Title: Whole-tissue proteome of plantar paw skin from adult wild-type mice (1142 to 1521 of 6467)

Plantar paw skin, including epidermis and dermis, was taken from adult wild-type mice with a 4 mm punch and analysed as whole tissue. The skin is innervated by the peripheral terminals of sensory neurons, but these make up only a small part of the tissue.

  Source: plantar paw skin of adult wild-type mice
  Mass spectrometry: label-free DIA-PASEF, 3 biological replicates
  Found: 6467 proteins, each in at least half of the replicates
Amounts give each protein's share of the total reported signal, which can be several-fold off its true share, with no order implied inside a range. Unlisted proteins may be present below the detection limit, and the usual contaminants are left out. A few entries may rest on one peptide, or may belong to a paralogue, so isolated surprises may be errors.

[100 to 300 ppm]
Gene name,Name
Abcd3,ATP-binding cassette sub-family D member 3
Abcf2,ATP-binding cassette sub-family F member 2
Abi1,Abl interactor 1
Acads,"Short-chain specific acyl-CoA dehydrogenase, mitochondrial"
Acat2,"Acetyl-CoA acetyltransferase, cytosolic"
Ace,Angiotensin-converting enzyme
Aco1,Cytoplasmic aconitate hydratase
Acot1/Acot2,Acyl-coenzyme A thioesterase 1
Acot9,"Acyl-coenzyme A thioesterase 9, mitochondrial"
Acox1,Peroxisomal acyl-coenzyme A oxidase 1
Acsbg1,Long-chain-fatty-acid--CoA ligase ACSBG1
Acsl6,Long-chain-fatty-acid--CoA ligase 6
Add1,Alpha-adducin
Adprh,ADP-ribosylhydrolase ARH1
Adss2,Adenylosuccinate synthetase isozyme 2
Aimp1,Aminoacyl tRNA synthase complex-interacting multifunctional protein 1
Ak2,"Adenylate kinase 2, mitochondrial"
Aldh4a1,"Delta-1-pyrroline-5-carboxylate dehydrogenase, mitochondrial"
Aldh6a1,"Methylmalonate-semialdehyde/malonate-semialdehyde dehydrogenase [acylating], mitochondrial"
Alox5ap,Arachidonate 5-lipoxygenase-activating protein
Aloxe3,Hydroperoxide isomerase ALOXE3
Anp32e,Acidic leucine-rich nuclear phosphoprotein 32 family member E
Anxa3,Annexin A3
Aoc3,Amine oxidase [copper-containing] 3
Ap1g1,AP-1 complex subunit gamma-1
Ap1m2,AP-1 complex subunit mu-2
Ap2a2,AP-2 complex subunit alpha-2
Ap2b1,AP-2 complex subunit beta
Api5,Apoptosis inhibitor 5
Arl6ip5,PRA1 family protein 3
Arpc3,Actin-related protein 2/3 complex subunit 3
Asl,Argininosuccinate lyase
Atp6v0c,V-type proton ATPase 16 kDa proteolipid subunit c
Banf1,Barrier-to-autointegration factor
Bcl2l13,Bcl-2-like protein 13
Blvra,Biliverdin reductase A
Blzf1,Golgin-45
Bpnt1,"3'(2'),5'-bisphosphate nucleotidase 1"
Ca13,Carbonic anhydrase 13
Calu,Calumenin
Camk2a/Camk2b/Camk2d/…,Calcium/calmodulin-dependent protein kinase type II subunit alpha
Caprin1,Caprin-1
Cars1,"Cysteine--tRNA ligase, cytoplasmic"
Cavin2,Caveolae-associated protein 2
Cbx3,Chromobox protein homolog 3
Cc2d1b,Coiled-coil and C2 domain-containing protein 1B
Cd163,Scavenger receptor cysteine-rich type 1 protein M130
Chmp2a,Charged multivesicular body protein 2a
Chmp3,Charged multivesicular body protein 3
Chtop,Chromatin target of PRMT1 protein
Cirbp,Cold-inducible RNA-binding protein
Clic3,Chloride intracellular channel protein 3
Clip1,CAP-Gly domain-containing linker protein 1
Clta,Clathrin light chain A
Cobll1,Cordon-bleu protein-like 1
Col14a1,Collagen alpha-1(XIV) chain
Copg1/Copg2,Coatomer subunit gamma-1
Cops3,COP9 signalosome complex subunit 3
Copz1,Coatomer subunit zeta-1
Coro7,Coronin-7
Cpm,Carboxypeptidase M
Crabp1,Cellular retinoic acid-binding protein 1
Crkl,Crk-like protein
Csde1,Cold shock domain-containing protein E1
Csnk2b,Casein kinase II subunit beta
Cst3,Cystatin-C
Ctsc,Dipeptidyl peptidase 1
Cyfip1/Cyfip2,Cytoplasmic FMR1-interacting protein 1
Cyp51a1,Lanosterol 14-alpha demethylase
Dab2,Disabled homolog 2
Dazap1,DAZ-associated protein 1
Dcps,m7GpppX diphosphatase
Dctn1,Dynactin subunit 1
Decr1,"2,4-dienoyl-CoA reductase [(3E)-enoyl-CoA-producing], mitochondrial"
Dek,Protein DEK
Dhrs4,Dehydrogenase/reductase SDR family member 4
Dhrs7,Dehydrogenase/reductase SDR family member 7
Dhx15,ATP-dependent RNA helicase DHX15
Diaph1,Protein diaphanous homolog 1
Dlg3,Disks large homolog 3
Dnaja2,DnaJ homolog subfamily A member 2
Dnm1l,Dynamin-1-like protein
Dnm2/Dnm3,Dynamin-2
Dock1/Dock5,Dedicator of cytokinesis protein 1
Dsc2,Desmocollin-2
Dst,Dystonin
Dusp3,Dual specificity protein phosphatase 3
Ebp,"3-beta-hydroxysteroid-Delta(8),Delta(7)-isomerase"
Ech1,"Delta(3,5)-Delta(2,4)-dienoyl-CoA isomerase, mitochondrial"
Efhd1/Efhd2,EF-hand domain-containing protein D1
Eif2a,Eukaryotic translation initiation factor 2A
Eif2b4,Translation initiation factor eIF2B subunit delta
Eif3g,Eukaryotic translation initiation factor 3 subunit G
Eif4g2,Eukaryotic translation initiation factor 4 gamma 2
Eif5,Eukaryotic translation initiation factor 5
Eif5b,Eukaryotic translation initiation factor 5B
Eno2,Gamma-enolase
Entpd2,Ectonucleoside triphosphate diphosphohydrolase 2
Ephx1,Epoxide hydrolase 1
Erlin2,Erlin-2
Ermp1,Endoplasmic reticulum metallopeptidase 1
Erp29,Endoplasmic reticulum resident protein 29
Erp44,Endoplasmic reticulum resident protein 44
Esd,S-formylglutathione hydrolase
Esyt1,Extended synaptotagmin-1
Etfdh,"Electron transfer flavoprotein-ubiquinone oxidoreductase, mitochondrial"
Fam234a,Protein FAM234A
Fam83b,Protein FAM83B
Fam98b,Protein FAM98B
Fetub,Fetuin-B
Fkbp10,Peptidyl-prolyl cis-trans isomerase FKBP10
Fkbp4,Peptidyl-prolyl cis-trans isomerase FKBP4
Flii,Protein flightless-1 homolog
Gapvd1,GTPase-activating protein and VPS9 domain-containing protein 1
Gart,Trifunctional purine biosynthetic protein adenosine-3
Get3,ATPase GET3
Gfm2,"Ribosome-releasing factor 2, mitochondrial"
Ggh,Gamma-glutamyl hydrolase
Gnaq,Guanine nucleotide-binding protein G(q) subunit alpha
Gnas,
Gnb2,Guanine nucleotide-binding protein G(I)/G(S)/G(T) subunit beta-2
Golga2,Golgin subfamily A member 2
Gorasp2,Golgi reassembly-stacking protein 2
Gpt,Alanine aminotransferase 1
Gpx7,Glutathione peroxidase 7
Gspt1/Gspt2,Eukaryotic peptide chain release factor GTP-binding subunit ERF3A
Hagh,"Hydroxyacylglutathione hydrolase, mitochondrial"
Helz,Probable helicase with zinc finger domain
Hibch,"3-hydroxyisobutyryl-CoA hydrolase, mitochondrial"
Hmox2,Heme oxygenase 2
Hnrnph2,Heterogeneous nuclear ribonucleoprotein H2
Hnrnpll,Heterogeneous nuclear ribonucleoprotein L-like
Hook3,Protein Hook homolog 3
Hrg,Histidine-rich glycoprotein
Hspg2,Basement membrane-specific heparan sulfate proteoglycan core protein
Huwe1,E3 ubiquitin-protein ligase HUWE1
Hyou1,Hypoxia up-regulated protein 1
Idh3g,"Isocitrate dehydrogenase [NAD] subunit gamma 1, mitochondrial"
Igkc,Immunoglobulin kappa constant
Il18,Interleukin-18
Il1rn,Interleukin-1 receptor antagonist protein
IL36RN,
Ilf3,Interleukin enhancer-binding factor 3
Ipo7,Importin-7
Irak4,Interleukin-1 receptor-associated kinase 4
Isoc1,Isochorismatase domain-containing protein 1
Ist1,IST1 homolog
Itih2,Inter-alpha-trypsin inhibitor heavy chain H2
Itm2b,Integral membrane protein 2B
Itpa,Inosine triphosphate pyrophosphatase
Jmy,Junction-mediating and -regulatory protein
Kctd12,BTB/POZ domain-containing protein KCTD12
Khsrp,Far upstream element-binding protein 2
Klc3,Kinesin light chain 3
Krt19,"Keratin, type I cytoskeletal 19"
Lama3,Laminin subunit alpha-3
Lama4,Laminin subunit alpha-4
Lama5,Laminin subunit alpha-5
Lamb3,Laminin subunit beta-3
Lamc2,Laminin subunit gamma-2
Lancl1,Glutathione S-transferase LANCL1
Lars1,"Leucine--tRNA ligase, cytoplasmic"
Lbr,Delta(14)-sterol reductase LBR
Letm1,Mitochondrial proton/calcium exchanger protein
Lgmn,Legumain
Lmcd1,LIM and cysteine-rich domains protein 1
Lmnb2,Lamin-B2
Lpp,Lipoma-preferred partner homolog
Lrp1,Prolow-density lipoprotein receptor-related protein 1
Ly6g6c,Lymphocyte antigen 6 complex locus protein G6c
M6pr,Cation-dependent mannose-6-phosphate receptor
Maoa,Amine oxidase [flavin-containing] A
Map2,Microtubule-associated protein 2
Map2k1/Map2k2,Dual specificity mitogen-activated protein kinase kinase 1
Mapre2,Microtubule-associated protein RP/EB family member 2
Matr3,Matrin-3
Mb21d2,Nucleotidyltransferase MB21D2
Mcm2,DNA replication licensing factor MCM2
Mcts1,Malignant T-cell-amplified sequence 1
Memo1,Protein MEMO1
Metap2,Methionine aminopeptidase 2
Mfap4,Microfibril-associated glycoprotein 4
Mgll,Monoglyceride lipase
Mmab,Corrinoid adenosyltransferase MMAB
Mob1a/Mob1b,MOB kinase activator 1A
Mob4,MOB-like protein phocein
Mphosph10,U3 small nucleolar ribonucleoprotein protein MPP10
Mpst,3-mercaptopyruvate sulfurtransferase
Mpzl2,Myelin protein zero-like protein 2
Mrc1,Macrophage mannose receptor 1
Mrpl13,Large ribosomal subunit protein uL13m
Mrpl24,Large ribosomal subunit protein uL24m
Mtarc2,Mitochondrial amidoxime reducing component 2
Mtdh,Protein LYRIC
Mthfd1l,"Monofunctional C1-tetrahydrofolate synthase, mitochondrial"
Mtpn,Myotrophin
Mvb12a,Multivesicular body subunit 12A
Myl6b,Myosin light chain 6B
Myl9,Myosin regulatory light polypeptide 9
Mylk,"Myosin light chain kinase, smooth muscle"
Myo6,Unconventional myosin-VI
Myot,Myotilin
Myoz1,Myozenin-1
Naa15,"N-alpha-acetyltransferase 15, NatA auxiliary subunit"
Nampt,Nicotinamide phosphoribosyltransferase
Napa,Alpha-soluble NSF attachment protein
Ndrg2,Protein NDRG2
Ndufa10,"NADH dehydrogenase [ubiquinone] 1 alpha subcomplex subunit 10, mitochondrial"
Ndufa12,NADH dehydrogenase [ubiquinone] 1 alpha subcomplex subunit 12
Ndufab1,"Acyl carrier protein, mitochondrial"
Ndufb11,"NADH dehydrogenase [ubiquinone] 1 beta subcomplex subunit 11, mitochondrial"
Ndufs8,"NADH dehydrogenase [ubiquinone] iron-sulfur protein 8, mitochondrial"
Ndufv1,"NADH dehydrogenase [ubiquinone] flavoprotein 1, mitochondrial"
Nefm,Neurofilament medium polypeptide
Niban1,Protein Niban 1
Nol10,Nucleolar protein 10
Nop58,Nucleolar protein 58
Notch2,Neurogenic locus notch homolog protein 2
Nsf,Vesicle-fusing ATPase
Nt5c,"5'(3')-deoxyribonucleotidase, cytosolic type"
Nucb2,Nucleobindin-2
Nup155,Nuclear pore complex protein Nup155
Nup93,Nuclear pore complex protein Nup93
Nup98,Nuclear pore complex protein Nup98-Nup96
Nutf2,Nuclear transport factor 2
Oplah,5-oxoprolinase
Oxsm,"3-oxoacyl-[acyl-carrier-protein] synthase, mitochondrial"
Paics,Bifunctional phosphoribosylaminoimidazole carboxylase/phosphoribosylaminoimidazole succinocarboxamide synthetase
Palmd,Palmdelphin
Parp1,Poly [ADP-ribose] polymerase 1
Parva,Alpha-parvin
Pc,"Pyruvate carboxylase, mitochondrial"
Pcmt1,Protein-L-isoaspartate(D-aspartate) O-methyltransferase
Pcna,Proliferating cell nuclear antigen
Pcolce,Procollagen C-endopeptidase enhancer 1
Pcyox1,Prenylcysteine oxidase 1
Pcyt1a,Choline-phosphate cytidylyltransferase A
Pdcd10,Programmed cell death protein 10
Pdcd4,Programmed cell death protein 4
Pdcd6,Programmed cell death protein 6
Pdlim3,PDZ and LIM domain protein 3
Pfn2,Profilin-2
Pgls,6-phosphogluconolactonase
Pgm2,Phosphopentomutase
Phpt1,14 kDa phosphohistidine phosphatase
Picalm,Phosphatidylinositol-binding clathrin assembly protein
Plekhf1,Pleckstrin homology domain-containing family F member 1
Plekhg5,Pleckstrin homology domain-containing family G member 5
Plg,Plasminogen
Plxnb2,Plexin-B2
Pon2,Serum paraoxonase/arylesterase 2
Ppan,Suppressor of SWI4 1 homolog
Ppm1g,Protein phosphatase 1G
Ppp1r13l,RelA-associated inhibitor
Ppp3ca,Protein phosphatase 3 catalytic subunit alpha
Prdx3,"Thioredoxin-dependent peroxide reductase, mitochondrial"
Prmt1,Protein arginine N-methyltransferase 1
Prpf8,Pre-mRNA-processing-splicing factor 8
Prxl2b,Prostamide/prostaglandin F synthase
Psap,Prosaposin
Psapl1,Proactivator polypeptide-like 1
Psma2,Proteasome subunit alpha type-2
Psmd4,26S proteasome non-ATPase regulatory subunit 4
Psmd5,26S proteasome non-ATPase regulatory subunit 5
Psmd9,26S proteasome non-ATPase regulatory subunit 9
Psph,Phosphoserine phosphatase
Ptgr1,Prostaglandin reductase 1
Ptpa,Serine/threonine-protein phosphatase 2A activator
Ptprf,Receptor-type tyrosine-protein phosphatase F
Puf60,Poly(U)-binding-splicing factor PUF60
Pura,Transcriptional activator protein Pur-alpha
Pygl,"Glycogen phosphorylase, liver form"
Rab13/Rab3a/Rab3b/…,Ras-related protein Rab-13
Rab3d,Ras-related protein Rab-3D
Rab5b,Ras-related protein Rab-5B
Rad21,Double-strand-break repair protein rad21 homolog
Rad23a/Rad23b,UV excision repair protein RAD23 homolog A
Rangap1,Ran GTPase-activating protein 1
Rbm14,RNA-binding protein 14
Rbmxl1,"RNA binding motif protein, X-linked-like-1"
Rcc1,Regulator of chromosome condensation
Rcn1,Reticulocalbin-1
Rcn3,Reticulocalbin-3
Rdx,Radixin
Reep5,Receptor expression-enhancing protein 5
Rexo2,"Oligoribonuclease, mitochondrial"
Rhog,Rho-related GTP-binding protein RhoG
Rnps1,RNA-binding protein with serine-rich domain 1
RO60,RNA-binding protein Ro60
Rpl32-ps,Putative large ribosomal subunit protein eL32'
Rras/Rras2,Ras-related protein R-Ras
Sacm1l,Phosphatidylinositol-3-phosphatase SAC1
Scamp2,Secretory carrier-associated membrane protein 2
Scin,Scinderin
Scpep1,Retinoid-inducible serine carboxypeptidase
Sdc1,Syndecan-1
Sdhb,"Succinate dehydrogenase [ubiquinone] iron-sulfur subunit, mitochondrial"
Sec11a,Signal peptidase complex catalytic subunit SEC11A
Sec23a,Protein transport protein Sec23A
Sec23ip,SEC23-interacting protein
Septin9,Septin-9
Serpind1,Heparin cofactor 2
Sf3a3,Splicing factor 3A subunit 3
Sf3b1,Splicing factor 3B subunit 1
Sh2d4a,SH2 domain-containing protein 4A
Shoc2,Leucine-rich repeat protein SHOC-2
Skp1,S-phase kinase-associated protein 1
Slc12a2,Solute carrier family 12 member 2
Slc25a1,"Tricarboxylate transport protein, mitochondrial"
Slc25a20,Mitochondrial carnitine/acylcarnitine carrier protein
Slc27a4,Long-chain fatty acid transport protein 4
Slc3a2,Amino acid transporter heavy chain SLC3A2
Smg1,Serine/threonine-protein kinase SMG1
Snrpa1,U2 small nuclear ribonucleoprotein A'
Snrpd3,Small nuclear ribonucleoprotein Sm D3
Sod3,Extracellular superoxide dismutase [Cu-Zn]
Sorbs2,Sorbin and SH3 domain-containing protein 2
Sorbs3,Vinexin
Spcs1,Signal peptidase complex subunit 1
Spr,Sepiapterin reductase
Sri,Sorcin
Srp54,Signal recognition particle subunit SRP54
Srprb,Signal recognition particle receptor subunit beta
Srsf5,Serine/arginine-rich splicing factor 5
Ssrp1,FACT complex subunit SSRP1
Stat3,Signal transducer and activator of transcription 3
Stim1,Stromal interaction molecule 1
Strn,Striatin
Stx12,Syntaxin-12
Stx4,Syntaxin-4
Sucla2,"Succinate--CoA ligase [ADP-forming] subunit beta, mitochondrial"
Sumo1,Small ubiquitin-related modifier 1
Sun2,SUN domain-containing protein 2
Supt16h,FACT complex subunit SPT16
Synj1,Synaptojanin-1
Sypl1,Synaptophysin-like protein 1
Tacstd2,Tumor-associated calcium signal transducer 2
Tanc1,Protein TANC1
Tax1bp3,Tax1-binding protein 3
Tcea1,Transcription elongation factor A protein 1
Tex264,Testis-expressed protein 264 homolog
Tgfbr2,TGF-beta receptor type-2
Tgm2,Protein-glutamine gamma-glutamyltransferase 2
Thbs4,Thrombospondin-4
Thrap3,Thyroid hormone receptor-associated protein 3
Thumpd1,THUMP domain-containing protein 1
Timm50,Mitochondrial import inner membrane translocase subunit TIM50
Tjp1,Tight junction protein 1
Tmed2,Transmembrane emp24 domain-containing protein 2
Tmem165,Putative divalent cation/proton antiporter TMEM165
Tmod3,Tropomodulin-3
Tnks1bp1,182 kDa tankyrase-1-binding protein
Tnnc1,"Troponin C, slow skeletal and cardiac muscles"
Top1,DNA topoisomerase 1
Top2b,DNA topoisomerase 2-beta
Trim72,Tripartite motif-containing protein 72
Trnt1,"CCA tRNA nucleotidyltransferase 1, mitochondrial"
Tubb6,Tubulin beta-6 chain
Tuft1,Tuftelin
Uba6,Ubiquitin-like modifier-activating enzyme 6
Ubap2l,Ubiquitin-associated protein 2-like
Ube2k,Ubiquitin-conjugating enzyme E2 K
Ube2l3,Ubiquitin-conjugating enzyme E2 L3
Ubxn1,UBX domain-containing protein 1
Uchl3,Ubiquitin carboxyl-terminal hydrolase isozyme L3
Uchl5,Ubiquitin carboxyl-terminal hydrolase isozyme L5
Ufd1,Ubiquitin recognition factor in ER-associated degradation protein 1
Uggt1,UDP-glucose:glycoprotein glucosyltransferase 1
Unc45a,Protein unc-45 homolog A
Urah,5-hydroxyisourate hydrolase
Usp15,Ubiquitin carboxyl-terminal hydrolase 15
Vamp3,Vesicle-associated membrane protein 3
Vps4b,Vacuolar protein sorting-associated protein 4B
Wars1,"Tryptophan--tRNA ligase, cytoplasmic"
Wdr48,WD repeat-containing protein 48
Yars1,"Tyrosine--tRNA ligase, cytoplasmic"
Ykt6,Synaptobrevin homolog YKT6
Znf185,Zinc finger protein 185
Zp1,Zona pellucida sperm-binding protein 1
Zswim4,Zinc finger SWIM domain-containing protein 4